Polar metabolites in cecal contents of high-fat-fed C57BL/6J mice

Cecal contents were taken from male C57BL/6J mice after twelve weeks on a 60% fat diet; this strain is prone to diet-induced obesity and insulin resistance. The cecum is the main site of bacterial fermentation in the mouse gut. Water homogenates of the contents were profiled for polar metabolites by hydrophilic-interaction liquid chromatography and mass spectrometry in negative ion mode.

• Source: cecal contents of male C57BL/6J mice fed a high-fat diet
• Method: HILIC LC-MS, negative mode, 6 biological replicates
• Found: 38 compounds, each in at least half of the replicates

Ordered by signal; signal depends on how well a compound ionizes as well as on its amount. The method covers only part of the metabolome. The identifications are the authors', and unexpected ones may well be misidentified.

• Lactic acid
• Hydroxybutyric acid or Hydroxyisobutyric acid
• Erythronic acid or Threonic acid
• 3-Methyl-2-oxovaleric acid or 4-Methyl-2-oxovaleric acid
• Uracil
• 2-Oxoisovaleric acid
• 2-Hydroxyglutaric acid
• Taurodeoxycholic acid or Taurochenodeoxycholic acid
• Citric acid or Isocitric acid
• 2-Oxoglutaric acid
• Sucrose or Lactose or Trehalose
• Hexose
• Ethyl glucuronide
• Adipic acid or Methylglutaric acid
• Cytidine
• Uridine
• Pseudouridine
• Quinolinic acid
• Inositol
• Aspartic acid
• Glyceric acid
• Succinic acid
• Pantothenic acid
• Sorbitol
• Adenine
• Fumaric acid or Maleic acid
• Homovanillic acid
• 2-Hydroxy-3-methylvaleric acid or Hydroxyisocaproic acid
• N-Acetylglutamic acid
• Adonitol or Arabitol
• Thymine
• 4-Hydroxybenzaldehyde
• Indolelactic acid
• Glutamic acid
• 2-Aminobutyric acid
• Malonic acid
• Sebacic acid
• Suberic acid

Lactate, a major fermentation product, leads the list, followed by hydroxybutyrate and erythronate/threonate. The panel is a targeted set of identified compounds, so many microbial metabolites are not covered. Several entries are unresolved isomer groups.